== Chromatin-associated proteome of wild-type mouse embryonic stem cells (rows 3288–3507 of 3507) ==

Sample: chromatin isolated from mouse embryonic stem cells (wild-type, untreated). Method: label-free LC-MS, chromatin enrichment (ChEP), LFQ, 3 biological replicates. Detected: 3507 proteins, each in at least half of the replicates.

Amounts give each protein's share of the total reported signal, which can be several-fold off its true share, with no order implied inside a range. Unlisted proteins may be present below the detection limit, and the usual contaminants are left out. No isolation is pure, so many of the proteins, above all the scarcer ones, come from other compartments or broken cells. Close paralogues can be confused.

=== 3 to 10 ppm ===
gene name	accession	known location
Aacs	Q9D2R0	cytoplasm and cytosol
Acsl4	Q9QUJ7	mitochondrion and peroxisome
Alpk3	Q924C5	nucleus
Anapc11	Q9CPX9	cytoplasm and nucleus
Appbp2	Q9DAX9	nucleus and cytoplasm
Arfgap2	Q99K28	cytoplasm and Golgi
Arfgef2	A2A5R2	cytoplasm and membrane
Arhgef18	Q6P9R4	cytoplasm and cytoskeleton
Arl3	Q9WUL7	Golgi and cytoplasm
As3mt	Q91WU5	cytoplasm and cytosol
Asb3	Q9WV72	cytoplasm
Asxl1	P59598	nucleus
Atf7	Q8R0S1	nucleus and nucleoplasm
Atxn7l2	B7ZCC4	
Bach1	P97302	nucleus
Bcar1	Q61140	cell junction and focal adhesion
Bcas3	Q8CCN5	nucleus and cytoplasm
Bcl3	Q9Z2F6	nucleus and cytoplasm
Blvrb	Q923D2	cytoplasm
Brip1	Q5SXJ3	nucleus and cytoplasm
Cc2d1a	Q8K1A6	cytoplasm and nucleus
Ccnd1	P25322	nucleus and cytoplasm
Cdc6	O89033	nucleus and cytoplasm
Cdca3	Q99M54	cytoplasm and cytosol
Cep135	Q6P5D4	cytoplasm and cytoskeleton
Cep290	Q6A078	cytoplasm and cytoskeleton
Cep44	Q5HZK1	cytoplasm and cytoskeleton
Cfap36	Q8C6E0	nucleus and cytoplasm
Cnot11	Q9CWN7	cytoplasm and nucleus
Cnot8	Q9D8X5	cytoplasm and nucleus
Commd10	Q8JZY2	cytoplasm and nucleus
Cop1	Q9R1A8	nucleus and cytoplasm
Cops8	Q8VBV7	cytoplasm and nucleus
Crmp1	P97427	cytoplasm and cytoskeleton
Csk	P41241	cytoplasm and cell membrane
Dctn4	Q8CBY8	cytoplasm and cytoskeleton
Dcun1d4	Q8CCA0	nucleus
Ddt	O35215	cytoplasm
Ddx19b	Q8BZY3	
Dffb	O54788	cytoplasm and nucleus
Dicer1	Q8R418	cytoplasm
Dnajc6	Q80TZ3	cytoplasmic vesicle and clathrin-coated vesicle
Dusp3	Q9D7X3	nucleus and cytoplasm
Dyrk1a	Q61214	nucleus
E9PUS6	E9PUS6	
Eif4ebp1	Q60876	cytoplasm and nucleus
Elavl2/Elavl4	Q60899	
Enoph1	Q8BGB7	cytoplasm and nucleus
Eps15	P42567	cytoplasm and cell membrane
Ercc5	P35689	nucleus and chromosome
Etfb	Q9DCW4	mitochondrion
Fam118b	Q8C569	nucleus and cajal body
Fbxo15	Q9QZN0	
Fbxo7	Q3U7U3	cytoplasm and nucleus
Fcsk	Q7TMC8	
Fgd1	P52734	cytoplasm and cell projection
Fnta	Q61239	
Foxn3	Q499D0	nucleus
Gfus	P23591	
Glud1	P26443	mitochondrion and endoplasmic reticulum
Got2	P05202	mitochondrion and cell membrane
Gtf2h5	Q8K2X8	nucleus and cytoplasm
H2ax	P27661	nucleus and chromosome
Hacd3	Q8K2C9	endoplasmic reticulum
Hdgfl3	Q9JMG7	nucleus
Hectd1	Q69ZR2	
Id1	P20067	cytoplasm and nucleus
Idh3a	Q9D6R2	mitochondrion
Ing1	Q9QXV3	nucleus
Inip	Q3TXT3	nucleus
Inpp5b	Q8K337	cytoplasm and cytosol
Iqcb1	Q8BP00	cytoplasm and cytoskeleton
Iqgap2	Q3UQ44	
Junb	P09450	nucleus
Kank4	Q6P9J5	cytoplasm
Kdm8	Q9CXT6	nucleus and chromosome
Lrpap1	P55302	rough endoplasmic reticulum lumen and endoplasmic reticulum
Maco1	Q7TQE6	rough endoplasmic reticulum membrane and nucleus
Map1b	P14873	cytoplasm and cytoskeleton
Map2k4	P47809	cytoplasm and nucleus
Map4k3	Q99JP0	
Mbd4	Q9Z2D7	nucleus
Mettl13	Q91YR5	cytoplasm and nucleus
Mettl18	Q9CZ09	cytoplasm and cytosol
Mical1	Q8VDP3	cytoplasm and cytoskeleton
Mllt6	B1AR09	
Mogs	Q80UM7	endoplasmic reticulum
Mpnd	Q3TV65	
Mpst	Q99J99	cytoplasm and mitochondrion
Mthfd1l	Q3V3R1	mitochondrion
Mvk	Q9R008	cytoplasm and peroxisome
Naa35	Q6PHQ8	cytoplasm
Naa40	Q8VE10	cytoplasm and nucleus
Nabp1	Q8BGW5	nucleus
Ncoa2	Q61026	nucleus
Neil2	Q6R2P8	nucleus
Nfyc	P70353	nucleus
Niban2	Q8R1F1	cytoplasm and cytosol
Nlrp4f	Q66X05	cytoplasm
Nol4l	Q6DIB4	
Nr2c1	Q505F1	nucleus and pml body
Ntpcr	Q9CQA9	
Ogg1	O08760	nucleus and nucleoplasm
Otud6b	Q8K2H2	
Otud7b	B2RUR8	cytoplasm and nucleus
Pafah1b2	Q61206	cytoplasm
Palb2	Q3U0P1	nucleus
PcgF3	Q8BTQ0	nucleus and nucleoplasm
Pde12	Q3TIU4	mitochondrion
Peak1	Q69Z38	cytoplasm and cytoskeleton
Pfkfb3	A7UAK4	
Phpt1	Q9DAK9	cytoplasm
Pibf1	E9Q6K3	
Pip4k2b	Q80XI4	endoplasmic reticulum and cell membrane
Pipox	Q9D826	peroxisome
Pnpla6	Q3TRM4	endoplasmic reticulum
Ppp2r2d	Q925E7	cytoplasm
Ppp2r5e	Q61151	cytoplasm
Prdm14	E9Q3T6	nucleus
Prdm5	Q9CXE0	nucleus
Prkcsh	O08795	endoplasmic reticulum
Prorsd1	Q9D820	
Prr14	Q7TPN9	chromosome and nucleus
Psmb1	O09061	cytoplasm and nucleus
Ptk7	Q8BKG3	membrane and cell junction
Ptov1	Q91VU8	cytoplasm and nucleus
Pus3	Q9JI38	nucleus
QNG1	G3X8U3	
Raf1	Q99N57	cytoplasm and cell membrane
Rapgef3	Q8VCC8	cytoplasm and membrane
Rfx7	F8VPJ6	nucleus
Rtkn2	Q14B46	
Scyl1	Q9EQC5	cytoplasm and cytoskeleton
Shoc2	O88520	cytoplasm and nucleus
Siva1	O54926	cytoplasm and nucleus
Ska1	Q9CPV1	cytoplasm and cytoskeleton
Slc25a4	P48962	mitochondrion and membrane
Slk	O54988	cytoplasm
Smarcd3	Q6P9Z1	nucleus
Snx6	Q6P8X1	early endosome membrane and cytoplasmic vesicle
Src	P05480	cell membrane and mitochondrion
Strip1	Q8C079	cytoplasm
Tada2b	D3Z4Z0	
Tcf4	Q60722	nucleus
Tdg	P56581	nucleus
Thada	A8C756	
Tmco6	Q8BQX5	membrane
Tp53bp2	Q8CG79	cytoplasm and perinuclear region
Tpd52	Q62393	
Tpmt	O55060	cytoplasm
Trap1	Q9CQN1	mitochondrion
Trim32	Q8CH72	cytoplasm
Trmt11	Q9CWH5	cytoplasm
Tsnax	Q9QZE7	cytoplasm and perinuclear region
Ttc23l	A6H6E9	cytoplasm and cytoskeleton
Ttc39b	Q8BYY4	
Tubgcp4	Q9D4F8	cytoplasm and cytoskeleton
Txndc5	Q91W90	endoplasmic reticulum
Ube2o	Q6ZPJ3	cytoplasm and nucleus
Ubn1	Q4G0F8	nucleus and nucleoplasm
Vps25	Q9CQ80	cytoplasm and endosome membrane
Zbtb40	Q6PCS8	
Zbtb9	Q8CDC7	nucleus
Zfp345	A2AQA1	
Zfp933	Q6PEE4	
Zfp955a	Q80XR7	
Zfp971	A2BFG8	
Zfyve21	Q8VCM3	cell junction and focal adhesion
Zkscan3	Q91VW9	nucleus and cytoplasm
Zyg11b	Q3UFS0	

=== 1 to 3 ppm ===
symbol	accession	known location
Acy1	Q99JW2	cytoplasm
Arg1	Q61176	cytoplasm and cytoplasmic granule
Armc5	Q5EBP3	nucleus and chromosome
Arrb2	Q91YI4	cytoplasm and nucleus
Cenpl	Q3U3S3	nucleus and chromosome
Cgnl1	Q6AW69	cell junction and tight junction
Cmtr2	Q8BWQ4	nucleus and cytoplasm
Cramp1	Q6PG95	nucleus
Cry2	Q9R194	cytoplasm and nucleus
Cyth2	P63034	cell membrane and cytoplasm
Dctpp1	Q9QY93	cytoplasm and cytosol
Elf1	Q60775	nucleus
Enc1	O35709	nucleus and cytoplasm
F6SC80	F6SC80	
Gapvd1	Q6PAR5	membrane and endosome
Gm14443	A2ARX0	
Gm9631	B1AZK8	
Gmppb	Q8BTZ7	cytoplasm
Hcfc2	Q9D968	cytoplasm and nucleus
Hspe1	Q64433	mitochondrion
Kdsr	Q6GV12	endoplasmic reticulum
Lrrc57	Q9D1G5	membrane
Mtr	A6H5Y3	cytoplasm
Myof	Q69ZN7	cell membrane and nucleus
Nccrp1	G3X9C2	cytoplasm
Nek6	Q9ES70	cytoplasm and nucleus
Nmt2	O70311	cytoplasm and membrane
Nr1h2	Q60644	nucleus
Odc1	P00860	
Osbpl11	Q8CI95	late endosome membrane and Golgi
Pdhb	Q9D051	mitochondrion
Phkb	Q7TSH2	cell membrane
Pkn1	P70268	cytoplasm and nucleus
Plpbp	Q9Z2Y8	
Purb	O35295	nucleus
Rabepk	Q8VCH5	cytoplasm and endosome membrane
Rad51d	O55230	nucleus and chromosome
Snx17	Q8BVL3	cytoplasm and early endosome
Spg21	Q9CQC8	cytoplasm
Sqle	P52019	microsome membrane and endoplasmic reticulum
Syce1	Q9D495	nucleus and chromosome
Ulk1	O70405	cytoplasm and cytosol
Zbtb8os	Q505B7	
Zfp180	Q6NZI9	
Zfp212	G3X8R7	
Zfp444	Q3TDV8	
Zfp715	G3X9T1	
Zfp976	E9Q981	
Znf319	Q9ERR8	nucleus

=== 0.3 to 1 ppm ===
gene	accession	known location
Zik1	Q80YP6	nucleus